== Mus musculus Zinc finger protein 326 (Zfp326) ==

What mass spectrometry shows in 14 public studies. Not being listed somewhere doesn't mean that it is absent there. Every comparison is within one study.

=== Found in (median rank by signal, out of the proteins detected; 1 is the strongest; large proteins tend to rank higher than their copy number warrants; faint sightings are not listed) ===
  anterior presomitic mesoderm — #1200 of 7500 (1 study)
  somites — #1200 of 7500 (1 study)
  posterior presomitic mesoderm — #1300 of 7400 (1 study)
  fibroblasts — #1500 of 7900 (1 study)
  MH22a cells — #1600 of 6300 (1 study)
  AML12 cells — #1600 of 4100 (1 study)
  Th2 cells — #2500 of 7100 (1 study)
  prefrontal cortex — #2700 of 6200 (1 study)
  Hepa 1-6 cells — #2400 of 4500 (1 study)
  thalamus — #3900 of 8800 (1 study)
  bone marrow-derived macrophages — #3400 of 6100 (1 study)
  cortical astrocytes — #3500 of 6500 (1 study)
  NSC-34 cells — #3800 of 6300 (1 study)
  ML-1 cells — #4300 of 7000 (1 study)
  N9 microglia — #4400 of 6300 (1 study)
  striatum — #5400 of 7800 (1 study)

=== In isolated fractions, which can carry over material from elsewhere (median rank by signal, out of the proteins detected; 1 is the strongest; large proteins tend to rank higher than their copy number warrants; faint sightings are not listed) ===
  embryonic stem cells, nucleus — #620 of 3100 (1 study)
  brain microvessels, microvascular fragments — #2400 of 9100 (1 study)